5-(Methylsulfinyl)pentanenitrile

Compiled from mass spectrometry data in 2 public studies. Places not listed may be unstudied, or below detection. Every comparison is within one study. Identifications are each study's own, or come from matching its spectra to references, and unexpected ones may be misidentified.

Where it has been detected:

cabbage head (Brassica oleracea) [1 study]
broccoli floret (Brassica oleracea) [1 study]
bulb middle part (Brassica oleracea) [1 study]
bulb peel (Brassica oleracea) [1 study]
leaf lamina (Brassica oleracea) [1 study]
leaf midvein (Brassica oleracea) [1 study]
leaf stalk (Brassica oleracea) [1 study]

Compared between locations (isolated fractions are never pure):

bulb middle part vs bulb core, in kohlrabi (Brassica oleracea var. gongylodes) plants grown in a phytochamber: 20x higher (n=10)
bulb peel vs bulb core, in kohlrabi (Brassica oleracea var. gongylodes) plants grown in a phytochamber: 21x higher (n=10)